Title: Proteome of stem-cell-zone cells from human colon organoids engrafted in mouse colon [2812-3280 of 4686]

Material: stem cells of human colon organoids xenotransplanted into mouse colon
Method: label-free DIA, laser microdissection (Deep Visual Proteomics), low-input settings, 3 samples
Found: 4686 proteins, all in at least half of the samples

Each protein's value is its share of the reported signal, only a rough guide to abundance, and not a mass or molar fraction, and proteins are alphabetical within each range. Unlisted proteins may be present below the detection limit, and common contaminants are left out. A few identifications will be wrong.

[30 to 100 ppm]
Aladin (AAAS); Iron-sulfur clusters transporter ABCB7, mitochondrial (ABCB7); Mitochondrial potassium channel ATP-binding subunit (ABCB8); ATP-binding cassette sub-family F member 2 (ABCF2); ATP-binding cassette sub-family F member 3 (ABCF3); Target of Nesh-SH3 (ABI3BP); BRISC complex subunit Abraxas 2 (ABRAXAS2); Acetyl-CoA carboxylase 1 (ACACA); Acyl-CoA-binding domain-containing protein 5 (ACBD5); Long-chain-fatty-acid--CoA ligase 1 (ACSL1); Beta-centractin (ACTR1B); Arf-GAP domain and FG repeat-containing protein 1 (AGFG1); Axin interactor, dorsalization-associated protein (AIDA); Cytosolic 10-formyltetrahydrofolate dehydrogenase (ALDH1L1); Mitochondrial 10-formyltetrahydrofolate dehydrogenase (ALDH1L2); Ankyrin repeat domain-containing protein 22 (ANKRD22); AP-1 complex subunit mu-1 (AP1M1); AP-3 complex subunit mu-1 (AP3M1).
Serine/threonine-protein kinase A-Raf (ARAF); Brefeldin A-inhibited guanine nucleotide-exchange protein 2 (ARFGEF2); Brefeldin A-inhibited guanine nucleotide-exchange protein 3 (ARFGEF3); Rho GTPase-activating protein 29 (ARHGAP29); Rho GDP-dissociation inhibitor 2 (ARHGDIB); Rho guanine nucleotide exchange factor 12 (ARHGEF12); Rho guanine nucleotide exchange factor 5 (ARHGEF5); E3 ubiquitin-protein ligase ARIH1 (ARIH1); Actin-related protein 2/3 complex subunit 5-like protein (ARPC5L); Arylsulfatase L (ARSL); Probable bifunctional dTTP/UTP pyrophosphatase/methyltransferase protein (ASMTL); Tether containing UBX domain for GLUT4 (ASPSCR1); Outer mitochondrial transmembrane helix translocase (ATAD1); Cysteine protease ATG4B (ATG4B); V-type proton ATPase 116 kDa subunit a 1 (ATP6V0A1); Ataxin-10 (ATXN10); Late secretory pathway protein AVL9 homolog (AVL9); N-acetyllactosaminide beta-1,3-N-acetylglucosaminyltransferase 3 (B3GNT3).
Beta-1,4-galactosyltransferase 1 (B4GALT1); BAG family molecular chaperone regulator 1 (BAG1); BAG family molecular chaperone regulator 5 (BAG5); Beclin-1 (BECN1); BICD family-like cargo adapter 2 (BICDL2); Biogenesis of lysosome-related organelles complex 1 subunit 2 (BLOC1S2); Biliverdin reductase A (BLVRA); BPI fold-containing family A member 1 (BPIFA1); B box and SPRY domain-containing protein (BSPRY); Carbonic anhydrase 12 (CA12); Calcium-dependent secretion activator 1 (CADPS); Calcium/calmodulin-dependent protein kinase type II subunit gamma (CAMK2G); Calpain-6 (CAPN6); Calcium-regulated heat-stable protein 1 (CARHSP1); Caspase-1 (CASP1); Chromobox protein homolog 1 (CBX1); Coiled-coil domain-containing protein 88B (CCDC88B); CD99 antigen (CD99).
Cyclin-dependent kinase 6 (CDK6); CUGBP Elav-like family member 2 (CELF2); Cell surface hyaluronidase CEMIP2 (CEMIP2); Cocaine esterase (CES2); Craniofacial development protein 1 (CFDP1); Mitochondrial intermembrane space import and assembly protein 40 (CHCHD4); Chromodomain-helicase-DNA-binding protein 8 (CHD8); Protein cholesin (CHLSN); Charged multivesicular body protein 1a (CHMP1A); Charged multivesicular body protein 4a (CHMP4A); Charged multivesicular body protein 4c (CHMP4C); Chromatin accessibility complex protein 1 (CHRAC1); Chromatin target of PRMT1 protein (CHTOP); Calcium and integrin-binding protein 1 (CIB1); Polyribonucleotide 5'-hydroxyl-kinase Clp1 (CLP1); Clusterin (CLU); Metal transporter CNNM3 (CNNM3); Metal transporter CNNM4 (CNNM4).
CCR4-NOT transcription complex subunit 2 (CNOT2); Cytochrome c oxidase assembly factor 7 (COA7); Conserved oligomeric Golgi complex subunit 1 (COG1); Conserved oligomeric Golgi complex subunit 7 (COG7); Collagen alpha-1(IX) chain (COL9A1); COMM domain-containing protein 10 (COMMD10); COMM domain-containing protein 3 (COMMD3); Catechol O-methyltransferase domain-containing protein 1 (COMTD1); COP9 signalosome complex subunit 8 (COPS8); Coronin-2A (CORO2A); Carboxypeptidase E (CPE); Serine/threonine-protein phosphatase CPPED1 (CPPED1); Cleavage and polyadenylation specificity factor subunit 2 (CPSF2); Cleavage and polyadenylation specificity factor subunit 3 (CPSF3); Beta-catenin-like protein 1 (CTNNBL1); RNA polymerase-associated protein CTR9 homolog (CTR9); Pro-cathepsin H (CTSH); CTTNBP2 N-terminal-like protein (CTTNBP2NL).
Cullin-2 (CUL2); Cullin-4A (CUL4A); Protein CASP (CUX1); CXXC-type zinc finger protein 1 (CXXC1); Cytochrome P450 2S1 (CYP2S1); Disabled homolog 2 (DAB2); Dystroglycan 1 (DAG1); Death-associated protein kinase 3 (DAPK3); Drebrin-like protein (DBNL); ATP-dependent RNA helicase DDX39A (DDX39A); Probable ATP-dependent RNA helicase DDX47 (DDX47); DENN domain-containing protein 2D (DENND2D); Dihydroorotate dehydrogenase (quinone), mitochondrial (DHODH); Dehydrogenase/reductase SDR family member 4 (DHRS4); Death-inducer obliterator 1 (DIDO1); Disco-interacting protein 2 homolog B (DIP2B); Exosome complex exonuclease RRP44 (DIS3); Scavenger receptor cysteine-rich domain-containing protein DMBT1 (DMBT1).
Dynein axonemal assembly factor 5 (DNAAF5); DnaJ homolog subfamily A member 3, mitochondrial (DNAJA3); DnaJ homolog subfamily C member 13 (DNAJC13); Mitochondrial import inner membrane translocase subunit TIM14 (DNAJC19); DNA (cytosine-5)-methyltransferase 1 (DNMT1); Dipeptidase 1 (DPEP1); 2-(3-amino-3-carboxypropyl)histidine synthase subunit 2 (DPH2); Developmentally-regulated GTP-binding protein 2 (DRG2); D-aminoacyl-tRNA deacylase 1 (DTD1); Probable E3 ubiquitin-protein ligase DTX2 (DTX2); Dual specificity protein phosphatase 3 (DUSP3); Nondiscriminating glutamyl-tRNA synthetase EARS2, mitochondrial (EARS2); Probable rRNA-processing protein EBP2 (EBNA1BP2); Enoyl-CoA hydratase domain-containing protein 3, mitochondrial (ECHDC3); Enoyl-CoA delta isomerase 2 (ECI2); Elongation factor-like GTPase 1 (EFL1); Epidermal growth factor receptor (EGFR); Interferon-induced, double-stranded RNA-activated protein kinase (EIF2AK2).
Eukaryotic translation initiation factor 3 subunit M (EIF3M); Engulfment and cell motility protein 3 (ELMO3); ELMO domain-containing protein 2 (ELMOD2); ER membrane protein complex subunit 3 (EMC3); Endoplasmic reticulum membrane protein complex subunit 7 (EMC7); Protein enabled homolog (ENAH); Protein 4.1 (EPB41); Receptor tyrosine-protein kinase erbB-2 (ERBB2); DNA excision repair protein ERCC-6-like 2 (ERCC6L2); Ergosterol biosynthetic protein 28 homolog (ERG28); Endoplasmic reticulum-Golgi intermediate compartment protein 2 (ERGIC2); Exocyst complex component 3 (EXOC3); Exocyst complex component 7 (EXOC7); Exocyst complex component 8 (EXOC8); Exosome complex component 10 (EXOSC10); Exosome complex component RRP41 (EXOSC4); Fatty-acid amide hydrolase 1 (FAAH); FAS-associated death domain protein (FADD).
Protein FAM3C (FAM3C); Protein FAM83B (FAM83B); Fibulin-1 (FBLN1); F-box only protein 22 (FBXO22); FAD synthase (FLAD1); Formin-like protein 1 (FMNL1); Fragile X messenger ribonucleoprotein 1 (FMR1); Formin-binding protein 1-like (FNBP1L); Protein farnesyltransferase/geranylgeranyltransferase type-1 subunit alpha (FNTA); Forkhead box protein K1 (FOXK1); Plasma alpha-L-fucosidase (FUCA2); FUN14 domain-containing protein 2 (FUNDC2); 3-galactosyl-N-acetylglucosaminide 4-alpha-L-fucosyltransferase FUT3 (FUT3); Lysosomal alpha-glucosidase (GAA); Galactose-3-O-sulfotransferase 2 (GAL3ST2); Gigaxonin (GAN); GTPase-activating protein and VPS9 domain-containing protein 1 (GAPVD1); Lysosomal acid glucosylceramidase (GBA1).
Guanylate-binding protein 2 (GBP2); Guanine deaminase (GDA); Ribosome-releasing factor 2, mitochondrial (GFM2); ARF GTPase-activating protein GIT2 (GIT2); Glycolipid transfer protein (GLTP); Golgin subfamily A member 1 (GOLGA1); Golgin subfamily A member 7 (GOLGA7); Golgi phosphoprotein 3 (GOLPH3); Golgi SNAP receptor complex member 2 (GOSR2); General transcription factor IIF subunit 1 (GTF2F1); General transcription factor 3C polypeptide 4 (GTF3C4); Histone H1.10 (H1-10); Histone H2A type 3 (H2AC25/H2AC6); Factor VII-activating protease (HABP2); Histidine ammonia-lyase (HAL); Histidine--tRNA ligase, mitochondrial (HARS2); Histone acetyltransferase type B catalytic subunit (HAT1); Histone deacetylase 3 (HDAC3).
Protein deacetylase HDAC6 (HDAC6); Hepatoma-derived growth factor-related protein 2 (HDGFL2); HEAT repeat-containing protein 1 (HEATR1); Heme-binding protein 2 (HEBP2); E3 ubiquitin-protein ligase HECTD3 (HECTD3); Porphobilinogen deaminase (HMBS); Heat shock factor-binding protein 1 (HSBP1); 17-beta-hydroxysteroid dehydrogenase type 2 (HSD17B2); Heat shock 70 kDa protein 4L (HSPA4L); Huntingtin (HTT); Insulin-like growth factor-binding protein 2 (IGFBP2); Immunoglobulin superfamily member 3 (IGSF3); Interleukin-18 (IL18); Phosphatidylinositol 3,4,5-trisphosphate 5-phosphatase 2 (INPPL1); Integrin alpha-1 (ITGA1); Protein ITPRID2 (ITPRID2); Immunoglobulin J chain (JCHAIN); KN motif and ankyrin repeat domain-containing protein 2 (KANK2).
BTB/POZ domain-containing protein KCTD12 (KCTD12); Lysine-specific demethylase 3B (KDM3B); Alpha-ketoglutarate dehydrogenase component 4 (KGD4); Dyslexia-associated protein KIAA0319-like protein (KIAA0319L); Uncharacterized protein KIAA1671 (KIAA1671); Importin subunit alpha-5 (KPNA1); Importin subunit alpha-1 (KPNA2); Importin subunit alpha-7 (KPNA6); KRR1 small subunit processome component homolog (KRR1); Ragulator complex protein LAMTOR3 (LAMTOR3); LanC-like protein 2 (LANCL2); Phospholysine phosphohistidine inorganic pyrophosphate phosphatase (LHPP); DNA ligase 1 (LIG1); DNA ligase 3 (LIG3); LIM domain-containing protein 1 (LIMD1); LIM domain kinase 2 (LIMK2); Lysophospholipid acyltransferase 5 (LPCAT3); E3 ubiquitin-protein ligase LRSAM1 (LRSAM1).
Putative RNA-binding protein Luc7-like 2 (LUC7L2); Protein LZIC (LZIC); Mitotic spindle assembly checkpoint protein MAD1 (MAD1L1); Membrane-associated guanylate kinase, WW and PDZ domain-containing protein 1 (MAGI1); m-AAA protease-interacting protein 1, mitochondrial (MAIP1); Endoplasmic reticulum mannosyl-oligosaccharide 1,2-alpha-mannosidase (MAN1B1); Microtubule-associated protein 1S (MAP1S); Dual specificity mitogen-activated protein kinase kinase 4 (MAP2K4); Mitogen-activated protein kinase 14 (MAPK14); 7SK snRNA methylphosphate capping enzyme (MEPCE); Microfibril-associated glycoprotein 4 (MFAP4); Alpha-1,6-mannosyl-glycoprotein 2-beta-N-acetylglucosaminyltransferase (MGAT2); Uncharacterized protein MISP3 (MISP3); Alternative protein MKKS (MKKS); Adenylyltransferase and sulfurtransferase MOCS3 (MOCS3); Mitochondrial pyruvate carrier 2 (MPC2); Large ribosomal subunit protein bL21m (MRPL21); Large ribosomal subunit protein uL3m (MRPL3).
Large ribosomal subunit protein mL39 (MRPL39); Large ribosomal subunit protein mL48 (MRPL48); Large ribosomal subunit protein mL54 (MRPL54); Small ribosomal subunit protein uS15m (MRPS15); Small ribosomal subunit protein bS21m (MRPS21); Large ribosomal subunit protein mL65 (MRPS30); Metastasis-associated protein MTA3 (MTA3); Bifunctional methylenetetrahydrofolate dehydrogenase/cyclohydrolase, mitochondrial (MTHFD2); Diphosphomevalonate decarboxylase (MVD); Myeloid differentiation primary response protein MyD88 (MYD88); Alpha-N-acetylglucosaminidase (NAGLU); Condensin complex subunit 1 (NCAPD2); Nuclear cap-binding protein subunit 1 (NCBP1); Neutrophil cytosol factor 4 (NCF4); Cytoplasmic protein NCK2 (NCK2); Nuclear receptor coactivator 5 (NCOA5); Nicastrin (NCSTN); NADH dehydrogenase [ubiquinone] 1 alpha subcomplex subunit 3 (NDUFA3).
Nectin-1 (NECTIN1); Serine/threonine-protein kinase Nek7 (NEK7); Negative elongation factor A (NELFA); Negative elongation factor C/D (NELFCD); Ribosome quality control complex subunit NEMF (NEMF); Neuroguidin (NGDN); Na(+)/H(+) exchange regulatory cofactor NHE-RF2 (NHERF2); Protein Niban 1 (NIBAN1); Neurolysin, mitochondrial (NLN); NmrA-like family domain-containing protein 1 (NMRAL1); RNA-binding protein NOB1 (NOB1); Nardilysin (NRDC); Cytosolic purine 5'-nucleotidase (NT5C2); Tudor-interacting repair regulator protein (NUDT16L1); Nucleoside diphosphate-linked moiety X motif 6 (NUDT6); Nucleoporin NUP35 (NUP35); Nucleoporin Nup37 (NUP37); Nuclear pore complex protein Nup50 (NUP50).
2'-5'-oligoadenylate synthase-like protein (OASL); Optineurin (OPTN); Oligosaccharyltransferase complex subunit OSTC (OSTC); P2X purinoceptor 4 (P2RX4); Polyadenylate-binding protein-interacting protein 1 (PAIP1); Poly(A) polymerase alpha (PAPOLA); Protein polybromo-1 (PBRM1); Pyruvate carboxylase, mitochondrial (PC); Pericentriolar material 1 protein (PCM1); Phosducin-like protein 3 (PDCL3); Myomegalin (PDE4DIP); PDZ and LIM domain protein 4 (PDLIM4); PDZ and LIM domain protein 7 (PDLIM7); Sister chromatid cohesion protein PDS5 homolog A (PDS5A); Sister chromatid cohesion protein PDS5 homolog B (PDS5B); Chronophin (PDXP); Xaa-Pro dipeptidase (PEPD); Prefoldin subunit 4 (PFDN4).
Phosphorylase b kinase regulatory subunit beta (PHKB); Pleckstrin homology-like domain family B member 1 (PHLDB1); Phosphatidylinositol 3-kinase catalytic subunit type 3 (PIK3C3); 1-phosphatidylinositol 4,5-bisphosphate phosphodiesterase beta-4 (PLCB4); Pleiotropic regulator 1 (PLRG1); Bifunctional polynucleotide phosphatase/kinase (PNKP); Polymerase delta-interacting protein 3 (POLDIP3); DNA polymerase subunit gamma-1 (POLG); DNA-directed RNA polymerase III subunit RPC1 (POLR3A); Serum paraoxonase/arylesterase 2 (PON2); Amidophosphoribosyltransferase (PPAT); Peptidyl-prolyl cis-trans isomerase G (PPIG); Inositol hexakisphosphate and diphosphoinositol-pentakisphosphate kinase 2 (PPIP5K2); Protein phosphatase 1 regulatory subunit 21 (PPP1R21); Serine/threonine-protein phosphatase 5 (PPP5C); Peptidylprolyl isomerase domain and WD repeat-containing protein 1 (PPWD1); Prospero homeobox protein 1 (PROX1); Pre-mRNA-splicing factor 38B (PRPF38B).
U4/U6 small nuclear ribonucleoprotein Prp4 (PRPF4); Phosphoribosyltransferase domain-containing protein 1 (PRTFDC1); Phosphoserine aminotransferase (PSAT1); Proteasome subunit beta type-10 (PSMB10); Proteasome subunit beta type-9 (PSMB9); 26S proteasome non-ATPase regulatory subunit 10 (PSMD10); Proteasome inhibitor PI31 subunit (PSMF1); N-acetyltaurine hydrolase (PTER); Protein tyrosine phosphatase type IVA 2 (PTP4A2); Receptor-type tyrosine-protein phosphatase C (PTPRC); Pumilio homolog 3 (PUM3); Transcriptional regulator protein Pur-beta (PURB); Paxillin (PXN); Glutaminyl-peptide cyclotransferase-like protein (QPCTL); Queuine tRNA-ribosyltransferase catalytic subunit 1 (QTRT1); Ras-related protein Rab-13 (RAB13); Ras-related protein Rab-32 (RAB32); Rab3 GTPase-activating protein catalytic subunit (RAB3GAP1).
Ras-related protein Rab-4A (RAB4A); Ras-related protein Rab-8B (RAB8B); Ral GTPase-activating protein subunit alpha-2 (RALGAPA2); RanBP-type and C3HC4-type zinc finger-containing protein 1 (RBCK1); RNA-binding protein 15 (RBM15); Reticulocalbin-2 (RCN2); Retinol dehydrogenase 11 (RDH11); Rab15 effector protein (REP15); RalBP1-associated Eps domain-containing protein 1 (REPS1); Replication factor C subunit 2 (RFC2); Ribonuclease H2 subunit C (RNASEH2C); E3 ubiquitin-protein ligase BRE1A (RNF20); E3 ubiquitin-protein ligase RNF213 (RNF213); RNA-binding protein RO60 (RO60); Rho-associated protein kinase 1 (ROCK1); Protein XRP2 (RP2); Rabphilin-3A (RPH3A); NAD(P)H oxidoreductase RTN4IP1, mitochondrial (RTN4IP1).
Ryanodine receptor 3 (RYR3); Protein S100-A2 (S100A2); Specifically androgen-regulated gene protein (SARG); Thioredoxin reductase-like selenoprotein T (SELENOT); Semaphorin-4B (SEMA4B); Semenogelin-1 (SEMG1); Selenide, water dikinase 2 (SEPHS2); O-phosphoseryl-tRNA(Sec) selenium transferase (SEPSECS); Serine incorporator 5 (SERINC5); Serpin A12 (SERPINA12); Serpin B7 (SERPINB7); Actin-histidine N-methyltransferase (SETD3); N-sulphoglucosamine sulphohydrolase (SGSH); SH2 domain-containing protein 4A (SH2D4A); SH3 domain-binding glutamic acid-rich-like protein 2 (SH3BGRL2); SH3 and PX domain-containing protein 2B (SH3PXD2B); SHC-transforming protein 1 (SHC1); Sialate O-acetylesterase (SIAE).
Single Ig IL-1-related receptor (SIGIRR); Signal-induced proliferation-associated 1-like protein 3 (SIPA1L3); Superkiller complex protein 3 (SKIC3); SLAIN motif-containing protein 2 (SLAIN2); Monocarboxylate transporter 1 (SLC16A1); Solute carrier family 2, facilitated glucose transporter member 1 (SLC2A1); Proton-coupled zinc antiporter SLC30A9, mitochondrial (SLC30A9); SLC35A4 upstream open reading frame protein (SLC35A4); Solute carrier family 38 member 10 (SLC38A10); Choline transporter-like protein 1 (SLC44A1); Electrogenic sodium bicarbonate cotransporter 1 (SLC4A4); Small acidic protein (SMAP); Stromal membrane-associated protein 2 (SMAP2); Sphingomyelin phosphodiesterase 3 (SMPD3); Sphingomyelin phosphodiesterase 4 (SMPD4); Beta-1-syntrophin (SNTB1); Ankyrin repeat domain-containing protein SOWAHC (SOWAHC); Sperm-associated antigen 7 (SPAG7).
Spermatogenesis-associated protein 20 (SPATA20); Cytospin-B (SPECC1); Cytospin-A (SPECC1L); Spermidine synthase (SRM); Signal transducing adapter molecule 2 (STAM2); Signal-transducing adaptor protein 2 (STAP2); Double-stranded RNA-binding protein Staufen homolog 1 (STAU1); Serine/threonine-protein kinase 26 (STK26); Serine/threonine-protein kinase 38 (STK38); STE20/SPS1-related proline-alanine-rich protein kinase (STK39); Stomatin (STOM); Striatin (STRN); Striatin-4 (STRN4); Syntaxin-binding protein 3 (STXBP3); ATP-dependent RNA helicase SUPV3L1, mitochondrial (SUPV3L1); Tyrosine-protein kinase SYK (SYK); Symplekin (SYMPK); Transforming acidic coiled-coil-containing protein 1 (TACC1).
Tumor-associated calcium signal transducer 2 (TACSTD2); Transgelin-3 (TAGLN3); Antigen peptide transporter 1 (TAP1); TBC1 domain family member 17 (TBC1D17); TBC1 domain family member 23 (TBC1D23); TBC1 domain family member 9B (TBC1D9B); Transducin beta-like protein 2 (TBL2); Telomeric repeat-binding factor 2-interacting protein 1 (TERF2IP); Dimethyladenosine transferase 2, mitochondrial (TFB2M); Tuftelin-interacting protein 11 (TFIP11); THO complex subunit 3 (THOC3); Thimet oligopeptidase (THOP1); Mitochondrial import inner membrane translocase subunit Tim10 (TIMM10); Mitochondrial import inner membrane translocase subunit Tim23 (TIMM23); Mitochondrial import inner membrane translocase subunit TIM50 (TIMM50); Tubulointerstitial nephritis antigen-like (TINAGL1); Triokinase/FMN cyclase (TKFC); Transmembrane and coiled-coil domains protein 1 (TMCC1).
Putative divalent cation/proton antiporter TMEM165 (TMEM165); Transmembrane protein 70, mitochondrial (TMEM70); Transmembrane protein 87B (TMEM87B); TATA element modulatory factor (TMF1); Thiol S-methyltransferase TMT1A (TMT1A); Tenascin (TNC); TOM1-like protein 1 (TOM1L1); Tumor protein p53-inducible protein 11 (TP53I11); EKC/KEOPS complex subunit TP53RK (TP53RK); Trafficking protein particle complex subunit 8 (TRAPPC8); Trafficking protein particle complex subunit 9 (TRAPPC9); Tripartite motif-containing protein 16 (TRIM16); E3 ubiquitin-protein ligase TRIM56 (TRIM56); Cdc42-interacting protein 4 (TRIP10); tRNA (adenine(58)-N(1))-methyltransferase catalytic subunit TRMT61A (TRMT61A); Tetratricopeptide repeat protein 1 (TTC1); Tetratricopeptide repeat protein 13 (TTC13); Tetratricopeptide repeat protein 7B (TTC7B).
Twinfilin-2 (TWF2); Thymidine phosphorylase (TYMP); Ubiquitin-like modifier-activating enzyme 5 (UBA5); Ubiquitin-like modifier-activating enzyme 6 (UBA6); Ubiquitin-associated protein 2-like (UBAP2L); Ubiquitin-conjugating enzyme E2 G2 (UBE2G2); Ubiquitin-protein ligase E3C (UBE3C); E3 ubiquitin-protein ligase UBR5 (UBR5); UBX domain-containing protein 4 (UBXN4); UDP-glucuronosyltransferase 2A2 (UGT2A2); Ubiquinol-cytochrome c reductase complex assembly factor 2 (UQCC2); Cytochrome b-c1 complex subunit 9 (UQCR10); Vesicle transport protein USE1 (USE1); Ubiquitin carboxyl-terminal hydrolase 15 (USP15); Ubiquitin carboxyl-terminal hydrolase 24 (USP24); Ubiquitin carboxyl-terminal hydrolase 48 (USP48); Something about silencing protein 10 (UTP3); Versican core protein (VCAN).
Intermembrane lipid transfer protein VPS13A (VPS13A); Vacuolar protein sorting-associated protein 18 homolog (VPS18); Vacuolar protein sorting-associated protein 26B (VPS26B); VPS35 endosomal protein-sorting factor-like (VPS35L); Vacuolar protein sorting-associated protein 52 homolog (VPS52); Visinin-like protein 1 (VSNL1); WASH complex subunit 4 (WASHC4); Ribosome biogenesis protein WDR12 (WDR12); WD repeat-containing protein 13 (WDR13); WD repeat-containing protein 36 (WDR36); WD repeat-containing protein 43 (WDR43); Serine/threonine-protein kinase WNK1 (WNK1); Pre-mRNA-splicing factor SYF1 (XAB2); Exportin-T (XPOT); DNA repair protein XRCC4 (XRCC4); YTH domain-containing family protein 3 (YTHDF3); Palmitoyltransferase ZDHHC13 (ZDHHC13); Zinc finger protein 185 (ZNF185).
Zinc finger ZZ-type and EF-hand domain-containing protein 1 (ZZEF1).